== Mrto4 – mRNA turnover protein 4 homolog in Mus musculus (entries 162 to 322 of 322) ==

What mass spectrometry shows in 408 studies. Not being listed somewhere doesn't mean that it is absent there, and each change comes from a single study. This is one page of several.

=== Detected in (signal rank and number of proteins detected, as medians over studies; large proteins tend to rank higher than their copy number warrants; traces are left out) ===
- peritoneal exudate cells — #2500 of 4700 (1 study)
- kidney glomerulus — #3500 of 8800 (1 study)
- large intestine — #3300 of 7300 (1 study)
- pancreatic islets — #3500 of 8400 (3 studies, 3200 to 4900)
- Paneth cells (Mus musculus with Salmonella enterica) — #2600 of 4600 (1 study)
- forebrain — #3400 of 7600 (1 study)
- heart — #3000 of 6000 (3 studies, 2700 to 3900)
- glomerular endothelial cells — #2500 of 4000 (1 study)
- osteoclasts — #2400 of 3500 (1 study)
- reprogrammed hepatocytes — #2500 of 3800 (1 study)
- lung — #3500 of 7400 (8 studies, middle half 3000 to 4900)
- kidney tubules — #3200 of 6100 (2 studies, 3100 to 3300)
- liver — #3200 of 6000 (36 studies, middle half 2800 to 3500)
- alveolar macrophages — #2700 of 4000 (1 study)
- cortical neurons — #3200 of 5800 (6 studies, 1500 to 4700)
- mast cells — #3400 of 6600 (1 study)
- bone marrow neutrophils — #2800 of 4200 (1 study)
- cortical GFP-negative cells — #2900 of 4700 (1 study)
- thoracic aorta — #3800 of 7900 (1 study)
- gonadal white adipocytes — #3700 of 7600 (1 study)
- intestine — #3800 of 7800 (2 studies, 3200 to 4400)
- diaphragm — #3400 of 6100 (1 study)
- peritoneal mast cells — #3000 of 4700 (1 study)
- mini-oocytes — #3500 of 6000 (1 study)
- blood myeloid cells — #3500 of 6000 (1 study)
- lung neutrophils — #2900 of 4200 (1 study)
- embryonic cerebral cortex — #3600 of 6200 (2 studies, 3200 to 3900)
- kidney — #3800 of 6700 (8 studies, middle half 3300 to 4400)
- lung fibroblasts — #4000 of 7100 (1 study)
- dorsal root ganglion — #4600 of 8800 (2 studies, 4500 to 4700)
- gonadal adipose tissue — #3900 of 6400 (1 study)
- subcutaneous white adipose tissue — #4200 of 7100 (2 studies, 3700 to 4700)
- cerebellum — #4100 of 6600 (5 studies, 3800 to 4900)
- astrocytes — #4200 of 6800 (2 studies, 3900 to 4600)
- ileum — #4000 of 6100 (1 study)
- primary neurons — #5000 of 9200 (1 study)
- striatum — #4700 of 7700 (2 studies, 4500 to 4800)
- retina — #4400 of 6900 (2 studies, 3500 to 5300)
- brain — #4700 of 7600 (7 studies, 3500 to 6100)
- hippocampal neurons — #4700 of 7300 (2 studies, 4200 to 5100)
- hippocampus — #4500 of 6600 (4 studies, 3700 to 5700)
- cerebral cortex — #4700 of 7000 (3 studies, 1600 to 4900)
- liver sinusoidal endothelial cells — #4500 of 6500 (1 study)
- thalamus — #5500 of 8800 (1 study)

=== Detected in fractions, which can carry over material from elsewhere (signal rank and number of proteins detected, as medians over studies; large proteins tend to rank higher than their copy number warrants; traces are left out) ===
- embryonic stem cells, acid-extracted histones — #56 of 1200 (1 study)
- C2C12 cells, nucleus — #240 of 5800 (1 study)
- pluripotent stem cells, chromatin — #280 of 5600 (1 study)
- embryonic stem cells, nucleus — #360 of 4200 (3 studies, 260 to 850)
- embryonic fibroblasts, chromatin gradient fraction 5 — #140 of 570 (1 study)
- neocortex, polysomes — #270 of 2000 (1 study)
- Neuro-2a cells, insoluble fraction — #170 of 800 (1 study)
- neocortex, 80S ribosomes — #310 of 2200 (1 study)
- embryonic fibroblasts, chromatin gradient fraction 4 — #290 of 1900 (1 study)
- macrophages, ribosomes — #250 of 1400 (1 study)
- testis, 80S ribosomes — #260 of 1400 (1 study)
- liver, pericentric heterochromatin — #350 of 2100 (1 study)
- embryonic stem cells, mitotic chromosomes — #450 of 3100 (1 study)
- pachytene/diplotene/diakinesis spermatocytes, chromatin — #430 of 2000 (1 study)
- mesothelial cells, membranes — #740 of 6000 (1 study)
- embryonic stem cells, chromatin — #560 of 3400 (6 studies, 64 to 720)
- epiblast stem cells, chromatin — #660 of 4000 (1 study)
- early differentiated embryonic stem cells, chromatin — #740 of 4200 (1 study)
- stem cells, chromatin — #780 of 4300 (1 study)
- hepatic stellate cells, membranes — #760 of 3900 (1 study)
- bone marrow, cytoplasm — #1200 of 7300 (1 study)
- forebrain excitatory neurons, nucleus — #640 of 2100 (1 study)
- small intestinal epithelial cells, membranes — #1100 of 6400 (1 study)
- liver, nucleus — #750 of 2800 (1 study)
- C2C12 cells, cytoplasm — #1300 of 6900 (1 study)
- embryonic stem cells, nuclear extract — #1100 of 3800 (1 study)
- brain endothelial cells, extracellular vesicles — #1400 of 4900 (1 study)
- bone marrow, membranes — #2000 of 8500 (1 study)
- brain microvessels, microvascular fragments — #2200 of 9100 (1 study)

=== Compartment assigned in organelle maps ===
- nucleus — RAW264.7 cells
- nucleus, non-chromatin — E14TG2a cells

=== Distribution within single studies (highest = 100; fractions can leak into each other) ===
- blastocyst 100, morula 59, 8-cell embryo 50, 4-cell embryo 17, down to MII oocytes 8
- liver pericentric heterochromatin 100, liver nucleus 36, brain pericentric heterochromatin 7, brain nucleus 3
- BV-2 cells 100, microglia 72, cultured microglia 40
- bone marrow 100, spleen 89, skeletal muscle 67, small intestine 61, down to heart 28
- paw skin 100, dorsal root ganglion 45, dorsal spinal cord 26, sciatic nerve 12
- fractions of neural stem cells: nucleus 100, cytosol 59, whole 41
- fractions of 4T1 cells: small extracellular vesicles 100, 2800 g pellet 91, blebbisomes 56, large extracellular vesicles 50

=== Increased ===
- Lactobacillus reuteri lysate vs untreated, day 8 of differentiation, in 3T3-L1 adipocytes differentiated in culture: 1.6× (n=4)
- 8-cell embryo vs 4-cell embryo, in mouse oocytes and preimplantation embryos: 2.8× (n=3)
- LPS + IL-4 stimulation vs naive, in primary B cells from mouse lymph nodes, activated in culture: 3.7× (n=3)
- activated vs naive, in primary B cells from mouse lymph nodes: 3.7× (n=3)
- LPS and IL-4 (24 h) vs naive, in CD19+ B cells sorted from lymph nodes of adult C57BL/6 mice: 2.7× (n=3)
- anti-CD40 + IL-4 (40 h) vs naive, in B cells purified from lymph nodes of adult C57BL/6 mice: 1.8× (n=3)
- anti-IgM (40 h) vs naive, in B cells purified from lymph nodes of adult C57BL/6 mice: 2.5× (n=3)
- anti-IgM + anti-CD40 (40 h) vs naive, in B cells purified from lymph nodes of adult C57BL/6 mice: 2.9× (n=3)
- anti-IgM + anti-CD40 + IL-4 (40 h) vs naive, in B cells purified from lymph nodes of adult C57BL/6 mice: 2.6× (n=3)
- anti-IgM + IL-4 (40 h) vs naive, in B cells purified from lymph nodes of adult C57BL/6 mice: 2× (n=3)
- blastocyst vs full-grown oocyte, in blastocysts from C57BL/6J female x PWK/PhJ male mice, cultured in vitro from 8-cell embryos vs full-grown oocytes of C57BL/6J female mice: quantified only in Blastocyst (n=2)
- leukemia with heterozygous mutant IL7R vs control pro/pre-B cells, in sorted CD45-intermediate B220-intermediate IgM-negative pro- and pre-B cell precursors from bone marrow of mice: 1.5× (n=3)
- leukemia with homozygous mutant IL7R vs control pro/pre-B cells, in sorted CD45-intermediate B220-intermediate IgM-negative pro- and pre-B cell precursors from bone marrow of mice: 1.7× (n=3)
- CD3/CD28 activation for 24 h vs non-stimulated, empty vector, in primary CD4+ T cells from mice transduced with an empty vector: 1.7× (n=4)
- CD3/CD28 activation for 48 h vs non-stimulated, empty vector, in primary CD4+ T cells from mice transduced with an empty vector: 1.6× (n=4)
- NAE1 knockout vs wild type, in activated CD8+ T cells from mice: 1.8× (n=4)
- CD3/CD28 stimulation for 48 h vs not stimulated, Foxk1 knockout, in CD8+ T cells from wild-type mice: 1.7× (n=4)
- wild-type C. rodentium-attached cells (6 dpi) vs uninfected, in EpCAM+ colonic epithelial cells sorted from distal colon of C57BL/6 mice: 1.4× (n=3)
- CRM12 C. rodentium-attached cells (6 dpi) vs uninfected, in EpCAM+ colonic epithelial cells sorted from distal colon of C57BL/6 mice: 1.4× (n=3)
- day 3 vs day 0 of reprogramming, wild-type, in mouse embryonic fibroblasts and early iPSC colonies during reprogramming with Yamanaka factors: 1.5× (n=3)
- RAPIDASH eluate vs sucrose cushion pellet, in ribosome-associated proteins enriched by RAPIDASH from mouse E14 embryonic stem cells vs ribosome-containing sucrose cushion pellet from mouse E14 embryonic stem cells: 1.6× (n=3)
- LPS (24 h) vs untreated, in immortalized mouse macrophages (wild type): 1.6× (n=3)
- LPS (24 h) vs untreated, in MARCKS knockout cells, in immortalized mouse macrophages with CRISPR MARCKS knockout: 1.7× (n=3)
- wild-type Citrobacter rodentium infection vs uninfected, in intestinal epithelial cells isolated from the colon of mice: 1.9× (n=2)
- ischemia-reperfusion injury vs sham, both on control diet, in kidney of male mice: 1.5× (n=3)
- liver-specific Lonp1 knockout vs wild type, in liver of mice: 2.3× (n=3)
- low arginine vs normal arginine medium, both with DMSO, in mouse MBEC4 brain microvascular endothelial cells: 1.8× (n=3)
- low arginine vs normal arginine medium, both with GCN2iB, in mouse MBEC4 brain microvascular endothelial cells: 1.6× (n=3)
- APP NL-G-F knock-in vs wild type, 6 months old, in CD11b-positive microglia isolated from cerebrum of mice: 2× (n=3)
- APP NL-G-F knock-in vs wild type, 12 months old, in CD11b-positive microglia isolated from cerebrum of mice: 2.1× (n=3)
- 24 h activation with anti-CD3/CD28 vs resting, young mice, in naive CD4+ T cells purified from spleens of mice: 2.6× (n=3)
- IFN-γ activation vs resting, in phagosomes isolated from RAW264.7 mouse macrophages: quantified only in IFN-γ (n=3)
- spared nerve injury vs sham surgery, 14 days after, in sciatic nerve of 4-week-old male mice: 1.5× (n=6)
- Mov10l1 conditional knockout vs littermate control, in testes of adult mice: 1.6× (n=5)
- IL-1β and IL-23 (psoriatic) vs IL-7 alone (homeostatic), in in vitro-expanded IL-17-producing γδ T cells from mouse lymph nodes: 1.6× (n=12)

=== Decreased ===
- Myc knockout vs control, in splenic follicular B cells from mice, sorted and activated in culture with anti-IgM and IL-4 for 24 h: 2.4× (n=3)
- midostaurin (100 nM, 24 h) vs untreated, in subcellular fractions of mouse Ba/F3 cells expressing FLT3-ITD in the juxtamembrane domain: 2.5× (n=4)
- Compound 27 Elovl1 inhibitor (5 days) vs vehicle, in cytoplasmic fraction of bone marrow cells from INR leukemic mice co-cultured with bone marrow endothelial cells: 1.5× (n=3)
- Compound 27 Elovl1 inhibitor (7 days) vs vehicle, in membrane fraction of bone marrow cells from INR leukemic mice co-cultured with bone marrow endothelial cells: 9.2× (n=3)
- 4 weeks vs 1 week of age, in brain of C57BL/6J mice: 2.5× (n=9)
- C. rodentium-attached vs non-attached cells, wild-type infection at 6 dpi, in EpCAM+ colonic epithelial cells sorted from distal colon of C57BL/6 mice: 2.1× (n=3)
- C. rodentium-attached vs non-attached cells, CRM12 infection at 6 dpi, in EpCAM+ colonic epithelial cells sorted from distal colon of C57BL/6 mice: 1.9× (n=3)
- oxaliplatin (50 uM, 48 h) vs vehicle, in cultured dorsal root ganglion explants of adult wild-type mice: 1.7× (n=4)
- oxaliplatin (25 uM, 48 h) vs vehicle, in cultured dorsal root ganglion explants of adult wild-type mice: 1.5× (n=4)
- day 4 neutrophils vs day 0 progenitors, control cells, in neutrophils differentiated from mouse Hoxb8 cells for 4 days vs mouse Hoxb8 cell-derived progenitors, before differentiation: 14× (n=3)
- differentiated enterocyte-like state (Wnt inhibition with IWP-2) vs crypt-like state (Wnt stimulation with CHIR99021), in mini-gut organoids grown from mouse Lgr5+ intestinal stem cells in Matrigel: 2.4× (n=3)
- differentiated (Wnt inhibition, IWP-2) vs crypt-like (Wnt stimulation, CHIR99021), in mini-gut organoids grown in Matrigel from mouse Lgr5+ intestinal stem cells: 2.4× (n=3)
- 4 weeks vs 1 week of age, in kidney of C57BL/6J mice: 1.5× (n=10)
- postnatal day 1 vs embryonic day 15.5, wild type, in whole lenses of postnatal day 1 C57BL/6J mice vs whole lenses of embryonic day 15.5 C57BL/6J mice: 1.6× (n=3)
- 450 mOsm/l medium vs 350 mOsm/l control, both at 37 °C, in quiescent primary lung fibroblasts from mice, grown to confluence in culture: 1.4× (n=2)
- alectinib vs DMSO, in mouse lung tumor-derived cells expressing Eml4-Alk variant 1: 2.9× (n=4)
- brigatinib vs DMSO, in mouse lung tumor-derived cells expressing Eml4-Alk variant 1: 2.8× (n=4)
- lorlatinib vs DMSO, in mouse lung tumor-derived cells expressing Eml4-Alk variant 1: 2.4× (n=4)
- lorlatinib vs DMSO, in mouse lung tumor-derived cells expressing Eml4-Alk variant 3: 2.8× (n=4)
- IgE and IL-4 vs untreated, in cultured primary mouse mast cells: 1.5× (n=4)
- Cln3Δex7/8 homozygous vs control, at 12 months of age, in acutely isolated (CD11b MACS) microglia from mice: 1.7× (n=4)
- E15.5 vs E14, in neocortex lysate of CD-1 mice: 1.6× (n=3)
- P0 vs E17, in neocortex lysate of CD-1 mice: 1.9× (n=3)
- E17 vs E15.5, in polysome fraction from neocortex of CD-1 mice: 2.2× (n=3)
- 4 weeks vs 1 week of age, in spleen of C57BL/6J mice: 1.6× (n=10)

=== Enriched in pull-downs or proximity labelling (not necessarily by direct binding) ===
- FUS pull-down vs control pull-down, in affinity pull-downs from cultured mouse cells: 10× (n=4)
- Klf2 pull-down vs control pull-down, in nuclear extracts of mouse embryonic stem cells incubated with beads: 3.2× (n=2, technical repeats)
- EU-labelled vs no-EU control, 6 h of NANOG degradation, in EU-RNA click-chemistry pull-downs from mouse embryonic stem cells: 3.2× (n=3)
- HA ribosome pull-down vs control without HA, sham surgery, in TRAP eluates from hearts of RiboTag mice: quantified only in Sham HA (n=4)
- HA ribosome pull-down vs control without HA, after transverse aortic constriction, in TRAP eluates from hearts of RiboTag mice: 74× (n=4)
- FLAG-Trnp1 pull-down vs untagged Trnp1 control, in anti-FLAG pull-downs from nuclear extracts of mouse P19 cells expressing Trnp1: 2.3× (n=3)
- p3xFlag-HMGB1 pull-down vs non-tagged HMGB1 control, both LPS-treated, in anti-FLAG pull-downs from culture supernatant of mouse SIM-A9 microglial cells with doxycycline-induced HMGB1 expression: 2.2× (n=3)

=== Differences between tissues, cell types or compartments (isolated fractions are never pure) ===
- brain capillary fraction vs whole brain lysate, in Mus musculus: 2.7× higher (n=4)
- kidney vs liver, ZT4, in Mus musculus nuclear extract: 1.7× lower (n=3)
- kidney vs liver, ZT7, in Mus musculus nuclear extract: 2.1× lower (n=3)
- lung vs liver, ZT7, in Mus musculus nuclear extract: 4.1× lower (n=3)
- nucleus vs whole cell input, in mouse neural stem cells: 2.4× higher (n=4)
- nucleus vs cytosol, in mouse neural stem cells: 1.7× higher (n=4)
- sorted mast cells vs total peritoneal exudate cells, in Mus musculus: 2.1× lower (n=6)
- preCFU-E vs preMegE, both wild type, in Mus musculus: 1.7× higher (n=3)
- exosomes vs parental cell lysate, in Mus musculus T-cell blasts: 4.6× lower (n=3)
- TIS vs parental cell lysate, in Mus musculus T-cell blasts: 4.8× lower (n=3)
- exosomes vs parental cell lysate, in Mus musculus T-cell blasts: 3.1× lower (n=3)
- thymus vs spleen, in Mus musculus: 1.6× higher (n=3)